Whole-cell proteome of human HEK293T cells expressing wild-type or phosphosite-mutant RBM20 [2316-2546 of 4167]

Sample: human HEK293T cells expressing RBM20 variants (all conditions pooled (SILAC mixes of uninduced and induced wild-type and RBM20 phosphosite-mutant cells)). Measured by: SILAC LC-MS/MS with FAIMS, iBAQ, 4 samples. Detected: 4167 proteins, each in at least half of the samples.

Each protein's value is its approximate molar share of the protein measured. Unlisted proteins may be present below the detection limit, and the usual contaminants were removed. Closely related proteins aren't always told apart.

IVD (Isovaleryl-CoA dehydrogenase, mitochondrial) [P26440]	22 ppm
TRMT1L (tRNA (guanine(27)-N(2))-dimethyltransferase) [Q7Z2T5]	22 ppm
AP1S1 (AP-1 complex subunit sigma-1A) [P61966]	22 ppm
CCNK (Cyclin-K) [O75909]	22 ppm
PPOX (Protoporphyrinogen oxidase) [P50336]	21 ppm
CREG1 (Protein CREG1) [O75629]	21 ppm
MAVS (Mitochondrial antiviral-signaling protein) [Q7Z434]	21 ppm
PRRC2C (Protein PRRC2C) [Q9Y520]	21 ppm
GOLM1 (Golgi membrane protein 1) [Q8NBJ4]	21 ppm
PSME3IP1 (PSME3-interacting protein) [Q9GZU8]	21 ppm
GNAI3 (Guanine nucleotide-binding protein G(i) subunit alpha-3) [P08754]	21 ppm
ALDH16A1 (Aldehyde dehydrogenase family 16 member A1) [Q8IZ83]	21 ppm
GAPVD1 (GTPase-activating protein and VPS9 domain-containing protein 1) [Q14C86]	21 ppm
MCAT (Malonyl-CoA-acyl carrier protein transacylase, mitochondrial) [Q8IVS2]	21 ppm
FTO (Alpha-ketoglutarate-dependent dioxygenase FTO) [Q9C0B1]	21 ppm
ATAD3B (ATPase family AAA domain-containing protein 3B) [Q5T9A4]	21 ppm
RBM34 (RNA-binding protein 34) [P42696]	21 ppm
TOR1AIP1 (Torsin-1A-interacting protein 1) [Q5JTV8]	21 ppm
CSTF3 (Cleavage stimulation factor subunit 3) [Q12996]	21 ppm
OGT (UDP-N-acetylglucosamine--peptide N-acetylglucosaminyltransferase 110 kDa subunit) [O15294]	21 ppm
DHRS7B (Dehydrogenase/reductase SDR family member 7B) [Q6IAN0]	21 ppm
ZMAT2 (Zinc finger matrin-type protein 2) [Q96NC0]	21 ppm
C12orf57 (Protein C10) [Q99622]	21 ppm
CDKN2AIPNL (CDKN2AIP N-terminal-like protein) [Q96HQ2]	21 ppm
ZNRD2 (Protein ZNRD2) [O60232]	21 ppm
MMUT (Methylmalonyl-CoA mutase, mitochondrial) [P22033]	21 ppm
CASP7 (Caspase-7) [P55210]	21 ppm
MSRA (Mitochondrial peptide methionine sulfoxide reductase) [Q9UJ68]	21 ppm
BAG3 (BAG family molecular chaperone regulator 3) [O95817]	21 ppm
NUDT16L1 (Tudor-interacting repair regulator protein) [Q9BRJ7]	21 ppm
ASRGL1 (Isoaspartyl peptidase/L-asparaginase) [Q7L266]	21 ppm
DNAJB6 (DnaJ homolog subfamily B member 6) [O75190]	21 ppm
NARS [K7ENF0]	21 ppm
NUDT12 (NAD-capped RNA hydrolase NUDT12) [Q9BQG2]	21 ppm
ASCC1 (Activating signal cointegrator 1 complex subunit 1) [Q8N9N2]	21 ppm
CDC40 (Pre-mRNA-processing factor 17) [O60508]	21 ppm
YIPF3 (Protein YIPF3) [Q9GZM5]	21 ppm
CMTR1 (Cap-specific mRNA (nucleoside-2'-O-)-methyltransferase 1) [Q8N1G2]	21 ppm
GET4 (Golgi to ER traffic protein 4 homolog) [Q7L5D6]	21 ppm
QRICH1 (Transcriptional regulator QRICH1) [Q2TAL8]	21 ppm
KIF4A (Chromosome-associated kinesin KIF4A) [O95239]	21 ppm
AGL (Glycogen debranching enzyme) [P35573]	21 ppm
ATXN7L3B (Ataxin-7-like protein 3B) [Q96GX2]	20 ppm
MRPS26 (Small ribosomal subunit protein mS26) [Q9BYN8]	20 ppm
PPP2R5C (Serine/threonine-protein phosphatase 2A 56 kDa regulatory subunit gamma isoform) [Q13362]	20 ppm
ADD3 (Gamma-adducin) [Q9UEY8]	20 ppm
CNOT1 (CCR4-NOT transcription complex subunit 1) [A5YKK6]	20 ppm
DNAJC2 (DnaJ homolog subfamily C member 2) [Q99543]	20 ppm
HUWE1 (E3 ubiquitin-protein ligase HUWE1) [Q7Z6Z7]	20 ppm
QTRT1 (Queuine tRNA-ribosyltransferase catalytic subunit 1) [Q9BXR0]	20 ppm
PPP1R12A (Protein phosphatase 1 regulatory subunit 12A) [O14974]	20 ppm
FBXO22 (F-box only protein 22) [Q8NEZ5]	20 ppm
CPSF2 (Cleavage and polyadenylation specificity factor subunit 2) [Q9P2I0]	20 ppm
ANKFY1 (Rabankyrin-5) [Q9P2R3]	20 ppm
SNX12 (Sorting nexin-12) [Q9UMY4]	20 ppm
SKIC2 (Superkiller complex protein 2) [Q15477]	20 ppm
PRPF3 (U4/U6 small nuclear ribonucleoprotein Prp3) [O43395]	20 ppm
COMMD2 (COMM domain-containing protein 2) [Q86X83]	20 ppm
MRPS18B (Small ribosomal subunit protein mS40) [Q9Y676]	20 ppm
CUL1 (Cullin-1) [Q13616]	20 ppm
DCP1A (mRNA-decapping enzyme 1A) [Q9NPI6]	20 ppm
UBE2O ((E3-independent) E2 ubiquitin-conjugating enzyme) [Q9C0C9]	20 ppm
LARP7 (La-related protein 7) [Q4G0J3]	20 ppm
SLC30A7 (Zinc transporter 7) [Q8NEW0]	20 ppm
MTX1 (Metaxin-1) [Q13505]	20 ppm
AAR2 (Protein AAR2 homolog) [Q9Y312]	20 ppm
ARHGEF7 (Rho guanine nucleotide exchange factor 7) [Q14155]	20 ppm
CEPT1 (Choline/ethanolaminephosphotransferase 1) [Q9Y6K0]	20 ppm
CTDSPL2 (CTD small phosphatase-like protein 2) [Q05D32]	20 ppm
PLS1 (Plastin-1) [Q14651]	20 ppm
CUTC (Copper homeostasis protein cutC homolog) [Q9NTM9]	20 ppm
TUBGCP4 (Gamma-tubulin complex component 4) [Q9UGJ1]	20 ppm
SMAP1 (Stromal membrane-associated protein 1) [Q8IYB5]	20 ppm
THYN1 (Thymocyte nuclear protein 1) [Q9P016]	20 ppm
NUDT11/NUDT10 (Diphosphoinositol polyphosphate phosphohydrolase 3-beta) [Q96G61]	20 ppm
TXNRD2 (Thioredoxin reductase 2, mitochondrial) [Q9NNW7]	19 ppm
TERF2IP (Telomeric repeat-binding factor 2-interacting protein 1) [Q9NYB0]	19 ppm
RIMOC1 (RAB7A-interacting MON1-CCZ1 complex subunit 1) [A6NDU8]	19 ppm
AP3D1 (AP-3 complex subunit delta-1) [O14617]	19 ppm
GPN1 (GPN-loop GTPase 1) [Q9HCN4]	19 ppm
FNTA (Protein farnesyltransferase/geranylgeranyltransferase type-1 subunit alpha) [P49354]	19 ppm
APP (Amyloid-beta precursor protein) [P05067]	19 ppm
ACTR1B (Beta-centractin) [P42025]	19 ppm
BZW2 (eIF5-mimic protein 1) [Q9Y6E2]	19 ppm
COIL (Coilin) [P38432]	19 ppm
PRCC (Proline-rich protein PRCC) [Q92733]	19 ppm
RPS6KB1/RPS6KB2 (Ribosomal protein S6 kinase beta-1) [P23443]	19 ppm
BABAM2 (BRISC and BRCA1-A complex member 2) [Q9NXR7]	19 ppm
MAN2B1 (Lysosomal alpha-mannosidase) [O00754]	19 ppm
CELF2 (CUGBP Elav-like family member 2) [O95319]	19 ppm
CLPTM1L (Lipid scramblase CLPTM1L) [Q96KA5]	19 ppm
SART3 (Spliceosome associated factor 3, U4/U6 recycling protein) [Q15020]	19 ppm
RTTN (Rotatin) [Q86VV8]	19 ppm
HPF1 (Histone PARylation factor 1) [Q9NWY4]	19 ppm
MDC1 (Mediator of DNA damage checkpoint protein 1) [Q14676]	19 ppm
DCTN4 (Dynactin subunit 4) [Q9UJW0]	19 ppm
SHTN1 (Shootin-1) [A0MZ66]	19 ppm
SH3BGRL (Adapter SH3BGRL) [O75368]	19 ppm
SCYL2 (SCY1-like protein 2) [Q6P3W7]	19 ppm
BRD2 (Bromodomain-containing protein 2) [P25440]	19 ppm
GPATCH4 (G patch domain-containing protein 4) [Q5T3I0]	19 ppm
RNF40 (E3 ubiquitin-protein ligase BRE1B) [O75150]	19 ppm
SRXN1 (Sulfiredoxin-1) [Q9BYN0]	19 ppm
SRPK2 (SRSF protein kinase 2) [P78362]	19 ppm
GADD45GIP1 (Large ribosomal subunit protein mL64) [Q8TAE8]	19 ppm
ATP2B1 (Plasma membrane calcium-transporting ATPase 1) [P20020]	19 ppm
PPID (Peptidyl-prolyl cis-trans isomerase D) [Q08752]	19 ppm
AARS2 (Alanine--tRNA ligase, mitochondrial) [Q5JTZ9]	19 ppm
GPD1L (Glycerol-3-phosphate dehydrogenase 1-like protein) [Q8N335]	19 ppm
PARN (Poly(A)-specific ribonuclease PARN) [O95453]	19 ppm
GINS4 (DNA replication complex GINS protein SLD5) [Q9BRT9]	19 ppm
RMND5A (E3 ubiquitin-protein transferase RMND5A) [Q9H871]	18 ppm
INA (Alpha-internexin) [Q16352]	18 ppm
ALAD (Delta-aminolevulinic acid dehydratase) [P13716]	18 ppm
THOC6 (THO complex subunit 6) [Q86W42]	18 ppm
AKAP12 (A-kinase anchor protein 12) [Q02952]	18 ppm
NCAPH (Condensin complex subunit 2) [Q15003]	18 ppm
ZNF428 (Zinc finger protein 428) [Q96B54]	18 ppm
CEBPZ (CCAAT/enhancer-binding protein zeta) [Q03701]	18 ppm
GIGYF2 (GRB10-interacting GYF protein 2) [Q6Y7W6]	18 ppm
IMP4 (U3 small nucleolar ribonucleoprotein protein IMP4) [Q96G21]	18 ppm
SLC25A12 (Electrogenic aspartate/glutamate antiporter SLC25A12, mitochondrial) [O75746]	18 ppm
AKAP1 (A-kinase anchor protein 1, mitochondrial) [Q92667]	18 ppm
RFC1 (Replication factor C subunit 1) [P35251]	18 ppm
MYO1D (Unconventional myosin-Id) [O94832]	18 ppm
COMMD6 (COMM domain-containing protein 6) [Q7Z4G1]	18 ppm
EXOC4 (Exocyst complex component 4) [Q96A65]	18 ppm
RCL1 (RNA 3'-terminal phosphate cyclase-like protein) [Q9Y2P8]	18 ppm
SNX27 (Sorting nexin-27) [Q96L92]	18 ppm
LAMTOR4 (Ragulator complex protein LAMTOR4) [Q0VGL1]	18 ppm
MRPS30 (Large ribosomal subunit protein mL65) [Q9NP92]	18 ppm
ZC3HAV1 (Zinc finger CCCH-type antiviral protein 1) [Q7Z2W4]	18 ppm
MAPK3 (Mitogen-activated protein kinase 3) [P27361]	18 ppm
NDUFB8 (NADH dehydrogenase [ubiquinone] 1 beta subcomplex subunit 8, mitochondrial) [O95169]	18 ppm
CC2D1A (Coiled-coil and C2 domain-containing protein 1A) [Q6P1N0]	18 ppm
IPO11 (Importin-11) [Q9UI26]	18 ppm
LMAN2L (VIP36-like protein) [Q9H0V9]	18 ppm
TRMT61A (tRNA (adenine(58)-N(1))-methyltransferase catalytic subunit TRMT61A) [Q96FX7]	18 ppm
SARM1 (NAD(+) hydrolase SARM1) [Q6SZW1]	18 ppm
YIF1B (Protein YIF1B) [Q5BJH7]	18 ppm
DVL2 (Segment polarity protein dishevelled homolog DVL-2) [O14641]	18 ppm
PALS2 (Protein PALS2) [Q9NZW5]	18 ppm
ATG3 (Ubiquitin-like-conjugating enzyme ATG3) [Q9NT62]	17 ppm
NUP98 (Nuclear pore complex protein Nup98-Nup96) [P52948]	17 ppm
CNOT3 (CCR4-NOT transcription complex subunit 3) [O75175]	17 ppm
EHD1 (EH domain-containing protein 1) [Q9H4M9]	17 ppm
MED15 (Mediator of RNA polymerase II transcription subunit 15) [Q96RN5]	17 ppm
ZCCHC8 (Zinc finger CCHC domain-containing protein 8) [Q6NZY4]	17 ppm
STEEP1 (STING ER exit protein) [Q9H5V9]	17 ppm
SIRT2 (NAD-dependent protein deacetylase sirtuin-2) [Q8IXJ6]	17 ppm
CCDC22 (Coiled-coil domain-containing protein 22) [O60826]	17 ppm
ACBD5 (Acyl-CoA-binding domain-containing protein 5) [Q5T8D3]	17 ppm
MTHFS (5-formyltetrahydrofolate cyclo-ligase) [P49914]	17 ppm
BAZ1B (Tyrosine-protein kinase BAZ1B) [Q9UIG0]	17 ppm
TRNT1 (CCA tRNA nucleotidyltransferase 1, mitochondrial) [Q96Q11]	17 ppm
RAF1 (RAF proto-oncogene serine/threonine-protein kinase) [P04049]	17 ppm
MPP1 (55 kDa erythrocyte membrane protein) [Q00013]	17 ppm
CYFIP2 (Cytoplasmic FMR1-interacting protein 2) [Q96F07]	17 ppm
DHX37 (Probable ATP-dependent RNA helicase DHX37) [Q8IY37]	17 ppm
DEGS1 (Sphingolipid delta(4)-desaturase DES1) [O15121]	17 ppm
UBE2Z (Ubiquitin-conjugating enzyme E2 Z) [Q9H832]	17 ppm
RBPMS (RNA-binding protein with multiple splicing) [Q93062]	17 ppm
NCKAP1 (Nck-associated protein 1) [Q9Y2A7]	17 ppm
TBL2 (Transducin beta-like protein 2) [Q9Y4P3]	17 ppm
CDK11A/CDK11B (Cyclin-dependent kinase 11A) [Q9UQ88]	17 ppm
CCDC51 (Mitochondrial potassium channel) [Q96ER9]	17 ppm
MCU (Calcium uniporter protein, mitochondrial) [Q8NE86]	17 ppm
NME3 (Nucleoside diphosphate kinase 3) [Q13232]	17 ppm
APPL1 (DCC-interacting protein 13-alpha) [Q9UKG1]	17 ppm
PPP1R10 (Serine/threonine-protein phosphatase 1 regulatory subunit 10) [Q96QC0]	17 ppm
PAPOLA (Poly(A) polymerase alpha) [P51003]	17 ppm
PYCR1 (Pyrroline-5-carboxylate reductase 1, mitochondrial) [P32322]	17 ppm
NIPSNAP3A (Protein NipSnap homolog 3A) [Q9UFN0]	17 ppm
NT5C3A (Cytosolic 5'-nucleotidase 3A) [Q9H0P0]	17 ppm
CTNNB1 (Catenin beta-1) [P35222]	17 ppm
MCMBP (Mini-chromosome maintenance complex-binding protein) [Q9BTE3]	17 ppm
HSPA2 (Heat shock-related 70 kDa protein 2) [P54652]	17 ppm
TRMT2A (tRNA (uracil-5-)-methyltransferase homolog A) [Q8IZ69]	17 ppm
DFFB (DNA fragmentation factor subunit beta) [O76075]	17 ppm
ZNF622 (Cytoplasmic 60S subunit biogenesis factor ZNF622) [Q969S3]	17 ppm
STRN3 (Striatin-3) [Q13033]	17 ppm
DHX38 (Pre-mRNA-splicing factor ATP-dependent RNA helicase PRP16) [Q92620]	17 ppm
PDLIM3 (PDZ and LIM domain protein 3) [Q53GG5]	17 ppm
SLK (STE20-like serine/threonine-protein kinase) [Q9H2G2]	17 ppm
GTF3C5 (General transcription factor 3C polypeptide 5) [Q9Y5Q8]	17 ppm
AP2A2 (AP-2 complex subunit alpha-2) [O94973]	17 ppm
GXYLT1 (Glucoside xylosyltransferase 1) [Q4G148]	17 ppm
EED (Polycomb protein EED) [O75530]	17 ppm
DDX50 (ATP-dependent RNA helicase DDX50) [Q9BQ39]	17 ppm
DCTN5 (Dynactin subunit 5) [Q9BTE1]	16 ppm
DNAJC11 (DnaJ homolog subfamily C member 11) [Q9NVH1]	16 ppm
SRSF4 (Serine/arginine-rich splicing factor 4) [Q08170]	16 ppm
ANXA3 (Annexin A3) [P12429]	16 ppm
QSOX2 (Sulfhydryl oxidase 2) [Q6ZRP7]	16 ppm
MKRN2 (E3 ubiquitin-protein ligase makorin-2) [Q9H000]	16 ppm
OTUD5 (OTU domain-containing protein 5) [Q96G74]	16 ppm
ECHDC1 (Ethylmalonyl-CoA decarboxylase) [Q9NTX5]	16 ppm
NOL11 (Nucleolar protein 11) [Q9H8H0]	16 ppm
UBXN7 (UBX domain-containing protein 7) [O94888]	16 ppm
PAWR (PRKC apoptosis WT1 regulator protein) [Q96IZ0]	16 ppm
YES1 (Tyrosine-protein kinase Yes) [P07947]	16 ppm
FANCI (Fanconi anemia group I protein) [Q9NVI1]	16 ppm
CTSB (Cathepsin B) [P07858]	16 ppm
SEPTIN8 (Septin-8) [Q92599]	16 ppm
NLN (Neurolysin, mitochondrial) [Q9BYT8]	16 ppm
PPIC (Peptidyl-prolyl cis-trans isomerase C) [P45877]	16 ppm
SPINT2 (Kunitz-type protease inhibitor 2) [O43291]	16 ppm
NME4 (Nucleoside diphosphate kinase, mitochondrial) [O00746]	16 ppm
PAF1 (RNA polymerase II-associated factor 1 homolog) [Q8N7H5]	16 ppm
PDS5B (Sister chromatid cohesion protein PDS5 homolog B) [Q9NTI5]	16 ppm
MTA1 (Metastasis-associated protein MTA1) [Q13330]	16 ppm
SMARCA4 (SWI/SNF-related matrix-associated actin-dependent regulator of chromatin subfamily A member 4) [P51532]	16 ppm
STAG2 (Cohesin subunit SA-2) [Q8N3U4]	16 ppm
SENP3 (Sentrin-specific protease 3) [Q9H4L4]	16 ppm
RAB3GAP2 (Rab3 GTPase-activating protein non-catalytic subunit) [Q9H2M9]	16 ppm
TRUB1 (Pseudouridylate synthase TRUB1) [Q8WWH5]	16 ppm
KCTD15 (BTB/POZ domain-containing protein KCTD15) [Q96SI1]	16 ppm
PPP4R3A (Serine/threonine-protein phosphatase 4 regulatory subunit 3A) [Q6IN85]	16 ppm
YTHDF3 (YTH domain-containing family protein 3) [Q7Z739]	16 ppm
NKRF (NF-kappa-B-repressing factor) [O15226]	16 ppm
RRAS2 (Ras-related protein R-Ras2) [P62070]	16 ppm
INTS9 (Integrator complex subunit 9) [Q9NV88]	16 ppm
NRBP1 (Nuclear receptor-binding protein) [Q9UHY1]	16 ppm
LSS (Lanosterol synthase) [P48449]	16 ppm
SGF29 (SAGA-associated factor 29) [Q96ES7]	16 ppm
TIMMDC1 (Complex I assembly factor TIMMDC1, mitochondrial) [Q9NPL8]	16 ppm
MRPL20 (Large ribosomal subunit protein bL20m) [Q9BYC9]	16 ppm
STT3B (Dolichyl-diphosphooligosaccharide--protein glycosyltransferase subunit STT3B) [Q8TCJ2]	16 ppm
TRAPPC2B/TRAPPC2 (Trafficking protein particle complex subunit 2B) [P0DI82]	16 ppm
POLR2I (DNA-directed RNA polymerase II subunit RPB9) [P36954]	15 ppm
TAMM41 (Phosphatidate cytidylyltransferase, mitochondrial) [Q96BW9]	15 ppm